## Ephrin RBD domain-containing protein (EFNB1) in Cavia porcellus

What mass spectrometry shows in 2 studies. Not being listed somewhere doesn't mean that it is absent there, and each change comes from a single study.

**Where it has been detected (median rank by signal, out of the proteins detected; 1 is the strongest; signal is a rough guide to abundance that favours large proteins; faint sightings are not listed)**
• choroid: rank 1400 of 6700 (1 study)
• retina: rank 4100 of 6600 (1 study)

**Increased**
• left ventricle free wall of guinea pig hearts | aortic constriction plus isoproterenol heart failure vs sham control | 1.4x (n=4)